## Homo sapiens MTIF3 Translation initiation factor IF-3, mitochondrial

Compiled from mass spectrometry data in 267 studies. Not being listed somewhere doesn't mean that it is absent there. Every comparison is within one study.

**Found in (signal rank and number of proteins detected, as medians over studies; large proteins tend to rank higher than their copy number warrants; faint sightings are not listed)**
OVCAR-8 cells	no. 580 of 6000 (1 study)
HEK293T cells (Homo sapiens with Severe acute respiratory syndrome coronavirus 2)	no. 680 of 5200 (1 study)
heart	no. 1400 of 4200 (1 study)
right atrium	no. 1800 of 5200 (2 studies, 1600 to 2000)
GP2d cells	no. 2100 of 6700 (1 study)
left ventricle	no. 1800 of 5000 (5 studies, 1700 to 3000)
skeletal muscle fibers	no. 1300 of 2400 (1 study)
prostate cancer organoids	no. 2400 of 7100 (1 study)
left atrium	no. 2100 of 5300 (1 study)
hepatocytes	no. 2100 of 5200 (1 study)
pericytes (Homo sapiens with Severe acute respiratory syndrome coronavirus 2)	no. 2400 of 6500 (1 study)
heart left ventricle	no. 2500 of 6800 (2 studies, 1700 to 3300)
urothelial cells (Homo sapiens with BK polyomavirus)	no. 2600 of 7500 (1 study)
urothelial cells	no. 2700 of 7500 (1 study)
pericytes (Homo sapiens with Human immunodeficiency virus 1 with Severe acute respiratory syndrome coronavirus 2)	no. 2500 of 6500 (1 study)
AMO-1 cells	no. 2300 of 5300 (1 study)
testis	no. 2400 of 5700 (1 study)
interventricular septum	no. 2400 of 5400 (1 study)
stem cell-derived islets	no. 2300 of 4700 (1 study)
HFFF2 cells	no. 2700 of 6700 (1 study)
A549-ACE2 cells	no. 2600 of 5700 (1 study)
soleus muscle	no. 2100 of 3600 (1 study)
cardiac organoids	no. 2800 of 6600 (1 study)
renal proximal tubular epithelial cells	no. 3000 of 7500 (1 study)
colorectal cancer organoids	no. 2700 of 6200 (1 study)
prostate tumor orthograft (Homo sapiens with Mus musculus)	no. 1900 of 3000 (1 study)
A549-ACE2 cells (Homo sapiens with Severe acute respiratory syndrome coronavirus 2)	no. 2600 of 5700 (1 study)
renal proximal tubular epithelial cells (Homo sapiens with BK polyomavirus)	no. 3000 of 7500 (1 study)
HFFF2 cells (Homo sapiens with Human betaherpesvirus 5)	no. 2900 of 6800 (1 study)
MCF7 and T47D cells	no. 3100 of 7400 (1 study)
proximal tubular epithelial cells	no. 2900 of 6400 (1 study)
VL-17A cells	no. 2800 of 6100 (1 study)
LNCaP AI cells	no. 3000 of 6700 (1 study)
pericytes	no. 2900 of 6500 (1 study)
OV231 cells	no. 3100 of 7200 (1 study)
mammary epithelial and breast cancer cell lines	no. 2400 of 4300 (1 study)
CHME3 cells	no. 2300 of 3800 (1 study)
valve interstitial cells	no. 3300 of 7600 (1 study)
T2 cells	no. 2600 of 4700 (1 study)
adipocytes	no. 2300 of 3700 (2 studies, 1900 to 2700)
bone marrow plasma cells	no. 2700 of 4900 (2 studies, 1900 to 3400)
N/TERT-1 keratinocytes	no. 3200 of 6900 (1 study)
jejunal enterocytes	no. 3000 of 6200 (1 study)
A549-ACE2 cells (Homo sapiens with Severe acute respiratory syndrome-related coronavirus)	no. 2900 of 5700 (1 study)
iPSC-derived astrocytes	no. 3000 of 6000 (2 studies, 2600 to 3400)
Caco-2 cells	no. 3300 of 7100 (2 studies, 2000 to 4500)
SK-BR-3 cells	no. 2900 of 5600 (1 study)
HL-60 cells	no. 3000 of 5700 (1 study)
KG-1a cells	no. 3100 of 6000 (1 study)
liver spheroids	no. 3100 of 5900 (1 study)
right atrial appendage	no. 2500 of 3900 (1 study)
MM6 cells	no. 3100 of 5900 (1 study)
kidney tubules	no. 2800 of 5000 (1 study)
myocardium	no. 3100 of 6000 (1 study)
MCF10A cells	no. 3400 of 6800 (4 studies, 2900 to 5100)
cerebral cortex	no. 3200 of 6100 (2 studies, 3000 to 3500)
iPSC-derived cardioids	no. 2800 of 4600 (1 study)
pancreatic cancer cells	no. 2700 of 4000 (1 study)
Ishikawa cells	no. 3500 of 6800 (1 study)
embryoid bodies	no. 4200 of 9500 (1 study)
SW1463 cells	no. 4000 of 8600 (1 study)
Huh7 cells (Homo sapiens with MERS coronavirus)	no. 3600 of 6900 (1 study)
neurons	no. 3300 of 5800 (1 study)
hippocampus	no. 3000 of 4800 (1 study)
K029A cells	no. 3500 of 6600 (1 study)
KM12C cells	no. 3600 of 6800 (1 study)
LNCaP cells	no. 3500 of 6300 (1 study)
A-498 cells	no. 3800 of 7400 (1 study)
bladder cancer cell lines	no. 3100 of 4900 (1 study)
frontal cortex	no. 3300 of 5500 (2 studies, 2600 to 4100)
fibroblasts (Homo sapiens with Human betaherpesvirus 5)	no. 3700 of 6900 (1 study)
induced hepatocytes	no. 3400 of 5900 (1 study)
CD34+ hematopoietic stem/progenitor cells	no. 3800 of 7000 (1 study)
ME-1 cells	no. 3400 of 5800 (1 study)
MM.1S cells	no. 3800 of 7100 (2 studies, 3700 to 3900)
iPSC-derived midbrain dopaminergic neurons	no. 3700 of 6800 (2 studies, 3200 to 4300)
LS180 cells	no. 4800 of 11000 (1 study)
dermal microvascular endothelial cells	no. 3700 of 6500 (1 study)
prostate cancer cells	no. 4500 of 9600 (1 study)
SIG-M5 cells	no. 3500 of 5800 (1 study)
KM12L4a cells	no. 3400 of 5600 (1 study)
breast tumor	no. 3100 of 4600 (1 study)
mesenchymal stem cells	no. 3900 of 7200 (2 studies, 3000 to 4800)
T47D cells	no. 3600 of 6200 (2 studies, 3200 to 4100)
MRC-5 cells	no. 3600 of 5900 (1 study)
Mono-Mac-6 cells	no. 3600 of 6000 (1 study)
synovial membrane	no. 3900 of 7000 (1 study)
double-positive cells	no. 3500 of 5800 (1 study)
kidney tubular epithelial cells	no. 4500 of 9200 (1 study)
AML blasts	no. 3300 of 5000 (1 study)
MOLM-13 cells	no. 4100 of 7600 (2 studies, 3800 to 4400)
T-ALL cells	no. 4000 of 7500 (1 study)
MV4-11 cells	no. 3800 of 6700 (4 studies, 2000 to 6000)
MEL202 R625G-DEG cells	no. 4200 of 7900 (1 study)
SK-MEL-28 cells	no. 4900 of 11000 (1 study)
Hep3B2.1-7 cells	no. 3800 of 6600 (1 study)
BT-474 cells	no. 4100 of 7700 (2 studies, 2600 to 5700)
MRC-5 cells (Homo sapiens with Simian adenovirus Y25 with Severe acute respiratory syndrome coronavirus 2)	no. 3600 of 5900 (1 study)
kidney cortex	no. 3700 of 6200 (1 study)
intestinal organoid monolayers (Homo sapiens with microbial community)	no. 3800 of 6300 (1 study)
MDA-MB-231-LM2 cells	no. 3500 of 5600 (1 study)
embryonic stem cells	no. 4500 of 9000 (3 studies, 3500 to 5800)
MDA-MB-231 cells	no. 4000 of 7000 (7 studies, 3400 to 6500)
KM12SM cells	no. 3900 of 6700 (1 study)
SNU-423 cells	no. 3900 of 6600 (1 study)
HEL92.1.7 cells	no. 3600 of 5800 (1 study)
endothelial colony forming cells	no. 4400 of 8300 (1 study)
colorectal tumor	no. 4800 of 10000 (1 study)
ML-2 cells	no. 3700 of 5800 (1 study)
MD55A3 cells	no. 4300 of 7700 (1 study)
THP-1 macrophages	no. 3700 of 5600 (4 studies, 2800 to 4600)
induced pluripotent stem cells	no. 4400 of 8000 (3 studies, 3800 to 5400)
iPSC-derived neurons	no. 4200 of 7500 (2 studies, 4000 to 4500)
PL-21 cells	no. 3700 of 5700 (1 study)
HFFF-TERT fibroblasts (Homo sapiens with Human betaherpesvirus 5)	no. 4300 of 7800 (1 study)
neural progenitor cells	no. 4000 of 6700 (2 studies, 4000 to 4100)
HFFF-TERT fibroblasts (Homo sapiens with human cytomegalovirus)	no. 3800 of 5800 (1 study)
A549 cells	no. 4200 of 7200 (5 studies, 3500 to 4500)
iPSC-derived astrocytes (Homo sapiens with JC polyomavirus)	no. 4300 of 7600 (1 study)
luminal progenitor cells	no. 3800 of 5800 (1 study)
dermal fibroblasts	no. 3700 of 5700 (1 study)
BT-549 cells	no. 4200 of 7200 (2 studies, 3900 to 4600)
skin fibroblasts	no. 4300 of 7300 (2 studies, 2900 to 5600)
BE(2)-C cells	no. 4300 of 7400 (1 study)
cortical organoids	no. 3700 of 5400 (2 studies, 3300 to 4100)
skin tumor	no. 4000 of 6500 (1 study)
MDA-MB-468 cells	no. 4500 of 8200 (2 studies, 3600 to 5500)
iPSC-derived microglia	no. 4100 of 6700 (2 studies, 4100 to 4200)
HT-1080 cells	no. 4600 of 8200 (1 study)
Calu-3 cells	no. 4300 of 7400 (1 study)
cancer-associated fibroblasts	no. 4100 of 6700 (2 studies)
fibroblasts (Homo sapiens with Murine respirovirus)	no. 4300 of 7300 (1 study)
jejunal enteroids	no. 4200 of 6700 (1 study)
PEO1 cells	no. 4000 of 6300 (1 study)
low-grade serous ovarian carcinoma cell lines	no. 3700 of 5500 (1 study)
peripheral blood mononuclear cells	no. 4100 of 6500 (2 studies, 3900 to 4200)
bone marrow mesenchymal stromal cells	no. 3900 of 5800 (1 study)
jejunal mucosa	no. 4100 of 6400 (1 study)
LP-1 cells	no. 4600 of 8100 (1 study)
DAOY cells	no. 4300 of 7000 (1 study)
cancer cell lines	no. 4200 of 6900 (2 studies, 4000 to 4500)
fibroblasts	no. 4400 of 7300 (3 studies, 4300 to 4800)
peripheral blood leukemia cells	no. 3800 of 5600 (3 studies, 3500 to 3900)
lung adenocarcinoma cells	no. 4300 of 7100 (2 studies, 2700 to 5900)
intestinal epithelial cell monolayers	no. 3800 of 5500 (1 study)
AML cells	no. 4000 of 6200 (2 studies, 3800 to 4300)
enteroids	no. 4100 of 6300 (1 study)
mobilized peripheral blood CD34+ cells	no. 4700 of 8300 (1 study)
iPSC-derived macrophages	no. 4900 of 9100 (1 study)
RC-K8 cells	no. 4600 of 7800 (1 study)
telencephalic organoids	no. 4000 of 5900 (1 study)
Merkel cell carcinoma xenograft tumor (Homo sapiens with Mus musculus)	no. 5400 of 11000 (1 study)
THP-1 macrophages (Homo sapiens with Vaccinia virus)	no. 4400 of 7200 (1 study)
fibroblasts (Homo sapiens with human cytomegalovirus)	no. 4200 of 6600 (1 study)
leukemic stem/progenitor cells	no. 4600 of 7800 (1 study)
1BR3-hTERT cells	no. 4500 of 7400 (1 study)
iPSC-derived cardiomyocytes	no. 4200 of 6500 (3 studies, 3000 to 6800)
synovial fibroblasts	no. 4100 of 6000 (1 study)
LS1034 cells	no. 4700 of 7900 (1 study)
SUM159PT cells	no. 4200 of 6400 (2 studies, 3700 to 4700)
SW620 cells	no. 4700 of 7900 (1 study)
LM2 cells	no. 4500 of 7400 (1 study)
A375 cells	no. 4800 of 8100 (3 studies, 4400 to 6100)
SW480 cells	no. 4700 of 7900 (3 studies, 4100 to 4800)
PLB-985 cells	no. 4100 of 5900 (1 study)
OCI-Ly1 cells	no. 4800 of 7900 (1 study)
DLD-1 cells	no. 5200 of 9300 (2 studies, 4600 to 5700)
KCNR cells	no. 5000 of 8700 (1 study)
OVCAR-3 cells	no. 4600 of 7300 (1 study)
K562 cells	no. 4600 of 7200 (4 studies, 4300 to 5000)
SH-SY5Y cells	no. 5100 of 9000 (6 studies, 3300 to 6600)
THP-1 cells	no. 4200 of 6100 (3 studies, 3600 to 4900)
RKO cells	no. 4600 of 7300 (1 study)
cultured breast cell line	no. 4500 of 6900 (1 study)
TT cells	no. 4900 of 8100 (1 study)
Huh7 cells	no. 4700 of 7500 (4 studies, 3900 to 6000)
Calu-3 cells (Homo sapiens with Severe acute respiratory syndrome coronavirus 2)	no. 4700 of 7400 (1 study)
Ramos cells	no. 4500 of 6800 (1 study)
NB1 cells	no. 5000 of 8300 (2 studies, 3500 to 6500)
OV81.2 cells	no. 4700 of 7200 (1 study)
melanoma	no. 4700 of 7300 (1 study)
iPSC-derived cardiac cells	no. 4600 of 6800 (1 study)
HMy2.C1R cells	no. 4800 of 7700 (1 study)
HEK293T cells	no. 4900 of 7800 (6 studies, 370 to 6700)
HEK293 cells	no. 4800 of 7700 (9 studies, middle half 4000 to 5700)
HCT116 cells	no. 4800 of 7600 (6 studies, 3500 to 6000)
Huh7 cells (Homo sapiens with SARS coronavirus)	no. 4500 of 6500 (1 study)
Caco-2 cells (Homo sapiens with Severe acute respiratory syndrome coronavirus 2)	no. 4800 of 7400 (1 study)
MAST109 cells	no. 5200 of 8700 (1 study)
SNU-C5 cells (Homo sapiens with Escherichia coli)	no. 5300 of 9100 (1 study)
lung	no. 5500 of 9800 (2 studies, 5500 to 5600)
PANC-1 cells	no. 5100 of 8200 (2 studies, 4400 to 5800)
MCF-7 cells	no. 5000 of 7800 (9 studies, middle half 3900 to 5100)
JJN-3 cells	no. 5200 of 8400 (1 study)
SW1990 cells	no. 4700 of 7000 (1 study)
A549-hACE2 cells (Homo sapiens with Severe acute respiratory syndrome coronavirus 2)	no. 4600 of 6700 (1 study)
Jurkat cells	no. 5000 of 8000 (4 studies, 4400 to 5800)
gastric cancer cell lines	no. 4900 of 7500 (1 study)
HaCaT cells (Homo sapiens with Human alphaherpesvirus 1)	no. 4600 of 6600 (1 study)
EBC-1 cells	no. 4800 of 7100 (1 study)
exocrine pancreas	no. 4700 of 6700 (1 study)
kidney endothelial cells	no. 5200 of 8500 (1 study)
liver endothelial cells	no. 5200 of 8400 (1 study)
retinal pigment epithelium	no. 4800 of 7100 (1 study)
cardiac endothelial cells	no. 5200 of 8400 (1 study)
SNU-C5 cells	no. 5100 of 8000 (1 study)
HT-29 cells	no. 5600 of 9400 (2 studies, 5500 to 5600)
colon organoids	no. 4800 of 6800 (1 study)
SK-N-BE(2) cells	no. 5000 of 7600 (1 study)
lymphoma cell lines	no. 5500 of 9100 (1 study)
PC-3 cells	no. 5100 of 7500 (2 studies)
brain endothelial cells	no. 5400 of 8500 (1 study)
HepG2 cells	no. 5300 of 8200 (4 studies, 1700 to 5600)
ARPE-19 cells	no. 5300 of 8300 (1 study)
aortic endothelial cells	no. 5500 of 8600 (1 study)
SU.86.86 cells	no. 5300 of 7900 (1 study)
MIA PaCa-2 cells	no. 5500 of 8600 (1 study)
HaCaT cells	no. 5600 of 9000 (2 studies, 4900 to 6400)
U-87 MG cells	no. 5100 of 7400 (1 study)
lung endothelial cells	no. 5500 of 8500 (1 study)
foreskin fibroblasts	no. 5700 of 9000 (1 study)
iPSC-derived neuronal cells	no. 5300 of 7600 (1 study)
induced neurons	no. 5300 of 7600 (3 studies, 2800 to 5400)
Huh7 cells (Homo sapiens with Severe acute respiratory syndrome coronavirus 2)	no. 5300 of 7600 (1 study)
A549 cells (Homo sapiens with Influenza A virus)	no. 5600 of 8600 (1 study)
Mast97 cells	no. 5700 of 8700 (1 study)
cultured cancer cells	no. 5600 of 8300 (1 study)
HUVEC	no. 5700 of 8500 (3 studies, 3900 to 6100)
SK-MEL-147 cells	no. 5500 of 8000 (1 study)
OPM-2 cells	no. 5600 of 8100 (1 study)
BT-20 cells	no. 5600 of 8100 (1 study)
KYSE-270 cells	no. 5700 of 8300 (1 study)
NALM-6 cells	no. 5700 of 8100 (1 study)
blood outgrowth endothelial cells	no. 5800 of 8300 (1 study)
ovarian tumor	no. 6100 of 8900 (1 study)
NCI-H660 cells	no. 6300 of 9500 (1 study)
1321N1 cells	no. 6900 of 11000 (1 study)

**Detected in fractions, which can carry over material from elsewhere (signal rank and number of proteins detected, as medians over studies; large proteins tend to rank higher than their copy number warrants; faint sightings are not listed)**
MOLM-13 cells, mitochondria	no. 600 of 2100 (1 study)

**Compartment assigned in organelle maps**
mitochondrion	NCI-H1975 cells, NCI-H2009 cells, Flp-In 293 cells, MRC-5 cells, fibroblasts, U2OS cells, liver, HEK293 cells, SGBS adipocytes, THP-1 cells

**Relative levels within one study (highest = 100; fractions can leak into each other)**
SK-BR-3 cells 100, BT-549 cells 90, LCC2 cells 88, HCC1187 cells 86, down to HCC1569 cells 46
HL-60 cells 100, MM6 cells 99, KG-1a cells 94, ME-1 cells 76, down to UT-7 cells 21
SEM cells 100, Kasumi-10 cells 71, MHH-CALL-4 cells 70, TMD5 cells 67, down to MOLT-17 cells 30

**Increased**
6 Gy irradiation (48 h) vs untreated, in PBRM1 knockout cells [human 1BR3-hTERT immortalized fibroblasts]: 1.4x (n=2)
PeS-9 (4 µM, 4 h) vs DMSO vehicle [human 22Rv1 prostate cancer cells]: 1.6x (n=3)
vemurafenib (24 h) vs untreated [human A375 melanoma cells]: 1.8x (n=3)
shRPL3 with RPL3L expression vs parental RPL3-expressing cells, both with doxycycline for 8 days [human AC16 cardiomyocyte cell line cells]: 1.5x (n=3)
FBL knockdown vs scrambled control, 48 h [cultured human cells]: 1.4x (n=3)
conversion into adipocyte-like cells vs non-converted fibroblasts [normal human dermal fibroblasts cultured in vitro]: 5.9x (n=6)
embryoid body differentiation vs undifferentiated stem cells [embryoid bodies differentiated from human HS980 embryonic stem cells vs human HS980 embryonic stem cells]: 1.3x (n=3)
elesclomol with CuCl2 vs vehicle (DMSO) [human HT-1080 fibrosarcoma cells]: 1.5x (n=3)
Inflachromene (5 days) vs untreated [proliferative early-passage human IMR90 lung fibroblasts]: 1.9x (n=3)
induced hepatocytes vs iPSCs, both control [induced hepatocytes differentiated from human iPSCs in culture vs human induced pluripotent stem cells]: 2x (n=5)
Ngn2-induced neurons (18 days) vs hiPSCs [human hiPSC-derived Ngn2-induced neurons vs human hiPSCs]: 2x (n=2)
day 5 vs day 0 of doxycycline-induced NGN3 differentiation [human NGN3-inducible iPSC-derived neurons (NGN3m line) differentiated in culture]: 2x (n=3)
day 7 of differentiation vs day 0 iPSCs [human Ff-I01 iPSCs differentiated into hepatocyte-like cells in 2D culture]: 1.7x (n=3)
day 11 of differentiation vs day 0 iPSCs [human Ff-I01 iPSCs differentiated into hepatocyte-like cells in 2D culture]: 1.6x (n=3)
day 13 of differentiation vs day 0 iPSCs [human Ff-I01 iPSCs differentiated into hepatocyte-like cells in 2D culture]: 2.3x (n=3)
day 17 of differentiation vs day 0 iPSCs [human Ff-I01 iPSCs differentiated into hepatocyte-like cells in 2D culture]: 4.7x (n=2)
day 21 of differentiation vs day 0 iPSCs [human Ff-I01 iPSCs differentiated into hepatocyte-like cells in 2D culture]: 3.3x (n=3)
erdafitinib-resistant vs parental [human JMSU1 bladder cancer cells]: 1.9x (n=3)
differentiation day 3 (72 h) vs proliferating myoblasts (day -1) [immortalized human KM155C25 skeletal muscle satellite cells]: 1.3x (n=3)
differentiation day 4 (96 h) vs proliferating myoblasts (day -1) [immortalized human KM155C25 skeletal muscle satellite cells]: 1.4x (n=3)
compound T (48 h) vs DMSO [human LNCaP cells]: 1.5x (n=3)
STARD7 shRNA knockdown vs control shRNA [human MCF7 breast cancer cells]: 1.6x (n=3)
palbociclib (7 days) vs DMSO, in serum-containing medium [human MDA-MB-231 breast cancer cells]: 1.3x (n=2)
palbociclib (7 days) vs DMSO, serum-free medium for the last 24 h [human MDA-MB-231 breast cancer cells]: 1.3x (n=3)
E14 (1 µM, 18 h) vs DMSO [human MM.1S multiple myeloma cells]: 1.9x (n=4)
doxycycline-induced CDS2 knockout vs DMSO vehicle [human OMM2.5 uveal melanoma cells expressing Cas9 with a doxycycline-inducible CDS2 sgRNA]: 1.4x (n=3)
500 nM brequinar (7 days) vs DMSO [human PaTu-8902 pancreatic cancer cells]: 1.5x (n=3)
differentiation for 10 days vs undifferentiated, wild type [human SH-SY5Y neuroblastoma cells]: 1.9x (n=3)
MVA infection (12 h) vs mock-infected (12 h) [PMA-differentiated human THP-1 macrophages]: 1.4x (n=2)
MVA infection with cytosine arabinoside (12 h) vs mock-infected (12 h) [PMA-differentiated human THP-1 macrophages]: 1.3x (n=2)
PMA-differentiated M0 macrophages vs undifferentiated THP-1 monocytes [PMA-differentiated human THP-1 macrophages vs human THP-1 cells]: 3x (n=3)

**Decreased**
EBV infection (4 days) vs uninfected [primary B cells isolated from human peripheral blood and cultured]: 1.7x (n=3)
EBV infection (7 days) vs uninfected [primary B cells isolated from human peripheral blood and cultured]: 1.3x (n=3)
IMT1 (96 h) vs untreated [cultured human cancer cells]: 1.7x (n=5)
non-peripartum cardiomyopathy vs healthy donors [left ventricular myocardium of adult women]: 1.5x (n=4)
COX6B1 knockout vs wild type [human HEK293 cells]: 1.7x (n=3)
ATP5F1B knockout vs wild type [human HEK293 cells]: 1.8x (n=3)
day 8 vs day 0 of neuronal differentiation [H9 human embryonic stem cells differentiating into induced neurons by NGN2 induction]: 1.8x (n=2)
FAM134A/B/C triple knockout vs wild type [day-12 induced neurons derived from human H9 embryonic stem cells]: 1.4x (n=3)
FAM134A/B/C and TEX264 quadruple knockout vs wild type [day-12 induced neurons derived from human H9 embryonic stem cells]: 1.6x (n=3)
FAM134A/B/C, TEX264 and CCPG1 quintuple knockout vs wild type [day-12 induced neurons derived from human H9 embryonic stem cells]: 1.5x (n=3)
chronic BRAF-inhibitor resistant vs parental, both DMSO-treated [human K029A melanoma cells]: 1.6x (n=3)
aortic valve stenosis vs mitral valve regurgitation [left ventricular myocardial tissue of human adults]: 1.5x (n=17)
PC3 prostate cancer cells vs benign RWPE-1 cells, both in MEM [human PC3 prostate cancer cells vs human RWPE-1 benign prostate epithelial cells]: 1.5x (n=3)
day 18 vs day 0 of neuronal induction, 3D culture [human ReNcell neural stem cells differentiated into neurons]: 1.3x (n=2)
48 h after enzymatic dissociation vs undissociated monolayer [human induced pluripotent stem cell-derived retinal pigment epithelium monolayers]: 1.3x (n=3)
palbociclib alone (enlarged) vs palbociclib plus Torin1 for 6 days [human RPE1 cells arrested in G1 with palbociclib]: 1.8x (n=3)
MZ1-resistant vs parental [human SUM159 breast cancer cells]: quantified only in parental (n=4)

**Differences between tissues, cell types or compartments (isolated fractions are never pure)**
primary adipocytes vs stromal vascular fraction [Homo sapiens]: 2.7x higher (n=7)
nucleus vs cytosol, resting cells [Homo sapiens CD4+ T cells]: 6.9x higher (n=3)
hSYN1::dTomato+ neurons vs SOX2::EGFP+ progenitors at day 60 [Homo sapiens]: 1.4x higher (n=3)
hSYN1::dTomato+ neurons vs SOX2::EGFP+ progenitors at day 90 [Homo sapiens]: 1.7x higher (n=3)

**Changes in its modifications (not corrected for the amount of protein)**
Y128 phosphotyrosine (Q9H2K0): CRP-XL (10 µg/ml, 5 min) vs resting [washed blood platelets from healthy adult volunteers]: 1.6x lower (n=5)
Y128 phosphorylation (Q9H2K0): 10% serum (10 min) vs untreated [human cardiac myocytes (HCM) in culture]: 9.2x higher (n=4)